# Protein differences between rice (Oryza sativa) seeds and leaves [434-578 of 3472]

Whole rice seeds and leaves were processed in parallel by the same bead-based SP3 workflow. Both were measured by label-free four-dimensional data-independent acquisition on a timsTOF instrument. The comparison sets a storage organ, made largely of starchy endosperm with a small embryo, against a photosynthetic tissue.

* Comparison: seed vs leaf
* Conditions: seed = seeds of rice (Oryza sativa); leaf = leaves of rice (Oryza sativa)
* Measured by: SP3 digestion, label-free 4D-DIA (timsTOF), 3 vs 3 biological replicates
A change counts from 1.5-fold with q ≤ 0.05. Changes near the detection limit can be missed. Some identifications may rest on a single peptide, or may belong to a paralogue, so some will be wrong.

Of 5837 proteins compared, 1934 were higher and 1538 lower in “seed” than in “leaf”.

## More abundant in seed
gene	accession	name	fold_change
Os06g0559500	Q5Z7F8	Os06g0559500 protein	13-fold
OSJNBa0009K15.7	Q7XLK3	OSJNBa0009K15.7 protein	13-fold
Os11g0659500	A3CDM0	Acyl-[acyl-carrier-protein] hydrolase	12-fold
OJ1288_C01.29	Q654W3	Uncharacterized protein	12-fold
Os03g0576700	A3AJT4	60S ribosomal protein L13	12-fold
Os01g0898500	A3A0J8	Patatin	12-fold
Os01g0840700	B9EUC5	60S ribosomal protein L36	12-fold
P0523A04.129	Q0D7J4	Os07g0240600 protein	11-fold
Os06g0506600	A0A0P0WX41	Os06g0506600 protein	11-fold
OJ1113_E01.105-1	A0A0P0X857	Early nodulin 8	11-fold
OsJ_12822	A3ANA8	Reticulon-like protein	11-fold
OSJNBa0037H03.5	A0A0P0WJY6	Carboxypeptidase	11-fold
ISA2	Q6AU80	Isoamylase 2, chloroplastic	11-fold
OsJ_26511	A3BQX7	Uncharacterized protein	11-fold
P0021C04.6	A0A0P0WUB9	Transmembrane protein Tmp21	11-fold
RPL7A-2/RPL7A-1	P0DKK7	Large ribosomal subunit protein eL8y	11-fold
PDIL1-1	Q53LQ0	Protein disulfide isomerase-like 1-1	11-fold
VIPP1	Q8S0J7	Membrane-associated protein VIPP1, chloroplastic	11-fold
Os08g0152800	A0A0P0XBR8	Os08g0152800 protein	11-fold
Os02g0100300	A0A0P0VDP5	Os02g0100300 protein	10-fold
BIP1	Q6Z7B0	Heat shock 70 kDa protein BIP1	10-fold
Os02g0178400	P38385	Protein transport protein Sec61 subunit gamma	10-fold
Os08g0112600	A0A0P0XB54	Os08g0112600 protein	10-fold
OSJNBb0081K01.9	A3AMU0	Os03g0756000 protein	10-fold
BGLU1	Q5QMT0	Beta-glucosidase 1	10-fold
Os05g0459900	Q0DHK6	60S ribosomal protein L36	9.9-fold
PFP-ALPHA	B9FT08	Pyrophosphate--fructose 6-phosphate 1-phosphotransferase subunit alpha	9.9-fold
Os11g0138600	A0A0P0XYX7	Os11g0138600 protein	9.8-fold
SCAMP6	Q0JAI9	Secretory carrier-associated membrane protein 6	9.7-fold
OsJ_10626	B9F851	YTH domain-containing family protein	9.6-fold
Os02g0284600	A3A5L7	60S ribosomal protein L27	9.5-fold
SPP	Q69TY5	Stromal processing peptidase, chloroplastic	9.4-fold
RPL10A	B7F845	Large ribosomal subunit protein uL1	9.4-fold
Os04g0648900	Q0J9J4	OSJNBa0010D21.10 protein	9.3-fold
OsJ_04606	B9EVZ1	Uncharacterized protein	9.2-fold
OsJ_02378	A2ZUT4	Glycerophosphocholine acyltransferase 1	9.2-fold
Os08g0524600	Q84QW3	Os08g0524600 protein	9.1-fold
OJ1559_F09.109	A3BHP2	Small ribosomal subunit protein uS8c	9.1-fold
Os01g0759900	A0A8J8XFB2	Os01g0759900 protein	9.1-fold
GRXS10	Q0J3L4	Monothiol glutaredoxin-S10	9-fold
Os04g0574200	A3AWL6	OSJNBa0019K04.16 protein	9-fold
Os03g0292800	B9F7S6	Os03g0292800 protein	8.9-fold
P0470D12.142-1	Q0D3Q2	Os07g0673400 protein	8.9-fold
Os01g0760600	P37833	Aspartate aminotransferase, cytoplasmic	8.9-fold
OsJ_19186	B9FGR9	Proline iminopeptidase	8.9-fold
Os03g0698900	A3ALR1	Acyl-CoA independent ceramide synthase	8.8-fold
OsJ_17070	B9FH51	Phosphoglycerate mutase-like protein AT74H	8.8-fold
OsJ_08768	B9F436	40S ribosomal protein S30	8.8-fold
Os07g0660200	B9FUP1	Os07g0660200 protein	8.7-fold

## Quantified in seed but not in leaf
symbol	accession	protein	replicates_detected
Os07g0545400	Q6ZL42	Probable histone H2A.2	3/3
Os04g0586500	A3C2P2	OSJNBa0013K16.18 protein	3/3
NAC26/NAC20	Q5VNK1	NAC domain-containing protein 26	3/3
Os10g0490900	Q9FWU3	Os10g0490900 protein	3/3
Os06g0498150	A0A0P0WXE4	Os06g0498150 protein	3/3
OSJNBa0050H14.4	A3AEQ6	Os03g0178300 protein	3/3
LTP110-A	Q2QYL3	Non-specific lipid-transfer protein 3	3/3
Os02g0130600	Q0E489	Os02g0130600 protein	3/3
OSJNBb0089A17.20	A0A5S6R752	RRM domain-containing protein	3/3
OsJ_25548	A0A8J8YI27	HIG1 domain-containing protein	3/3
RAG1	Q01883	Seed allergenic protein RAG1	3/3
B3VDJ3	B3VDJ3	Waxy	3/3
OsJ_06348	B9F544	Uncharacterized protein	3/3
LSM1	B9FFE2	U6 snRNA-associated Sm-like protein LSm1	3/3
P0681F05.115	A0A0P0X709	F-box domain containing protein-like	3/3
Os09g0532200	A0A5S6R7G7	Harpin-induced family protein-like	3/3
Os06g0507001	Q654C3	Os06g0507001 protein	3/3
Os01g0761400	A2ZY24	Nitrite transporter	3/3
Os01g0786800	B9ETP0	Os01g0786800 protein	3/3
P0031D11.27	A0A979HKG2	C2H2 zinc finger protein	3/3
Os11g0162200	A0A0P0XZK6	Cytochrome b-c1 complex subunit 6	3/3
OJ1664_D08.108	A3BHS2	MutT-like protein	3/3
Os05g0122900	B9FM78	BLE1 protein	3/3
Os11g0637501	A0A0P0Y530	Os11g0637501 protein	3/3
Os10g0505700	Q0IWJ3	Os10g0505700 protein	3/3
OJ1211_G06.26	A3BVC6	Pectinesterase inhibitor domain-containing protein	3/3
Os02g0751100	A0A0N7KG39	Os02g0751100 protein	3/3
Os01g0644200	A2ZVY1	Os01g0644200 protein	3/3
Os03g0745600	B7F9F6	Os03g0745600 protein	3/3
OsJ_02939	B9EYI2	60S ribosomal protein L18a	3/3
Os02g0321800	A3A665	Endoplasmic reticulum transmembrane protein	3/3
Os02g0496900	A0A0P0VJ81	Os02g0496900 protein	3/3
Os12g0548650	A0A0P0YB48	Os12g0548650 protein	3/3
RAB16B	Q2R4Z5	Dehydrin Rab16B	3/3
Os02g0191300	A3A410	Amino acid transporter A1	3/3
Os02g0237000	A0A5S6RC65	Peroxidase	3/3
Os06g0651200	A0A0N7KMI4	Os06g0651200 protein	3/3
Os05g0335100	B9FGR4	Os05g0335100 protein	3/3
Os04g0476600	A3AUU6	Os04g0476600 protein	3/3
Os12g0506700	A0A8J8Y963	Os12g0506700 protein	3/3
Os05g0103500	A0A0P0WGU5	Os05g0103500 protein	3/3
OsJ_10394	A3AGR2	Protein kinase domain-containing protein	3/3
SNAP32	Q0E1I7	SNAP25 homologous protein SNAP32	3/3
Os03g0755700	A0A0P0W363	Os03g0755700 protein	3/3
Os12g0189500	A0A0P0Y7T8	indole-3-pyruvate monooxygenase	3/3
P0003H08.14-1	B9FQI0	Hexosyltransferase	3/3
Os05g0586500	A0A0P0WQW8	Amino acid transporter family II	3/3
Os08g0156600	A0A0P0XCF9	Os08g0156600 protein	3/3

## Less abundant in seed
gene_name	accession	protein	fold_change
EXPB3	Q336T5	Expansin-B3	7.8-fold
Os07g0570100	Q7XIH3	Os07g0570100 protein	7.8-fold
Os12g0434400	Q2QSB9	Putative leucine aminopeptidase 1	7.8-fold
OsJ_04691	A3A1B7	Xylanase inhibitor C-terminal domain-containing protein	7.7-fold
Os10g0416800	A0A8J8XLQ8	Os10g0416800 protein	7.6-fold
OsJ_02775	A0A8U0WPJ7	Carbonic anhydrase	7.6-fold
Os03g0405500	Q7Y0E8	Probable nucleoredoxin 1-1	7.6-fold
MDAR5	Q84PW3	Monodehydroascorbate reductase 5, chlorplastic	7.6-fold
Os08g0347500	A0A0P0XF80	Os08g0347500 protein	7.5-fold
GME-1	A3C4S4	GDP-mannose 3,5-epimerase 1	7.5-fold
GLN1-1	P14656	Glutamine synthetase cytosolic isozyme 1-1	7.4-fold
Os01g0712700	A0A9K3Y713	cytidine deaminase	7.4-fold
Os06g0591600	A0A0P0WYL9	2-on-2 hemoglobin	7.4-fold
P0479H10.4-1	A3B9Y4	Os06g0232000 protein	7.4-fold
TIP2-2	Q5Z6F0	Probable aquaporin TIP2-2	7.3-fold
THI1	Q7XXS4	Thiamine thiazole synthase, chloroplastic	7.2-fold
HEMC	Q6H6D2	Porphobilinogen deaminase, chloroplastic	7.2-fold
Os06g0186400	A3B934	Carboxypeptidase	7.1-fold
OsJ_32524	B9G741	Haloacid dehalogenase-like hydrolase domain-containing protein Sgpp	7-fold
CYP74A1	Q7Y0C8	Allene oxide synthase 1, chloroplastic	7-fold
Os09g0471100	A0A0P0XPC0	Peroxidase	7-fold
4CL4	Q67W82	4-coumarate--CoA ligase 4	7-fold
OsJ_09326	B9FAY8	Aconitate hydratase	6.9-fold
OJ1720_F04.113	A3BL67	ARF GAP-like zinc finger-containing protein-like	6.9-fold
OJ1311_D08.25	A3AC09	F-box domain-containing protein	6.9-fold
Os07g0664300	Q0D3V1	Os07g0664300 protein	6.9-fold
OSJNBb0004G23.3	A3AQ47	OSJNBa0094O15.17 protein	6.9-fold
OsJ_03881	B9ETW6	Protein kinase domain-containing protein	6.8-fold
Os10g0503500	Q0IWK3	Malic enzyme	6.7-fold
Os08g0114300	A0A0P0XB74	L-gulonolactone oxidase	6.7-fold
Os10g0530400	A3C6Q5	Glutathione S-transferase	6.7-fold
Os07g0503300	A0A0P0X6S3	Glycosyltransferase	6.7-fold
Os09g0491772	A0A0P0XPB1	Os09g0491772 protein	6.7-fold
Os05g0162000	A0A0P0WIA2	Peroxidase	6.7-fold
Os10g0416100	A0A0P0XUN5	Os10g0416100 protein	6.6-fold
Os11g0599200	A3CCT8	Glycosyltransferase	6.6-fold
CAD2	Q6ZHS4	Cinnamyl alcohol dehydrogenase 2	6.6-fold
Os02g0175400	B9F3C0	V-type proton ATPase catalytic subunit A	6.6-fold
P0519E07.5	A0A0P0WHX2	Peroxidase	6.6-fold
PIP1-2	Q7XSQ9	Probable aquaporin PIP1-2	6.6-fold
Os11g0658800	B9G8P6	Os11g0658800 protein	6.6-fold
LOC_Os11g14390	A0A0P0Y102	Expressed protein	6.5-fold
Os12g0638700	Q0ILL4	Plasma membrane ATPase	6.5-fold
Os01g0158200	A0A0P0UYH9	Carboxypeptidase	6.5-fold
OsJ_23493	B9FW32	cDNA clone:001-019-B07, full insert sequence	6.5-fold
SAM1	Q0DKY4	S-adenosylmethionine synthase 1	6.5-fold
Os09g0379900	Q0J250	glucan endo-1,3-beta-D-glucosidase	6.5-fold
HCT2	Q6K638	Hydroxycinnamoyltransferase 2	6.5-fold